## Rat amniotic fluid metabolites after maternal DEHP exposure versus corn-oil vehicle (negative-ion LC-MS)

Pregnant rats received 100 mg/kg/day of di(2-ethylhexyl) phthalate (DEHP) or corn-oil vehicle in an orally eaten wafer for five days, and amniotic fluid was then collected from the gestational sacs. DEHP is a plasticizer with anti-androgenic and endocrine-disrupting effects on the developing fetus, and its metabolites cross the placenta. Metabolites were measured by reversed-phase LC-MS in negative ion mode.

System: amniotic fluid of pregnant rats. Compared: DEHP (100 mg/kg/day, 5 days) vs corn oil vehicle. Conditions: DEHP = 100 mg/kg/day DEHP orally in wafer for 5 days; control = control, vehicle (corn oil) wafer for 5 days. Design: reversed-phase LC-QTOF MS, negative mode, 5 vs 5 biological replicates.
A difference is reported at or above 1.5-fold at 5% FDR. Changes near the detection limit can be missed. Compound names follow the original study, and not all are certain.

Of 96 compounds tested, 1 was higher and 1 lower in “DEHP” than in “control”.

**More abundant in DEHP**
metabolite	fold	consistent replicates
Gluconic acid	3x	5/5

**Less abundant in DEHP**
compound	fold	consistent replicates
Biotin	1.9x	5/5

Gluconic acid was higher and biotin lower in fluid from exposed dams. The difference is seen across all five exposed replicates and not in the controls.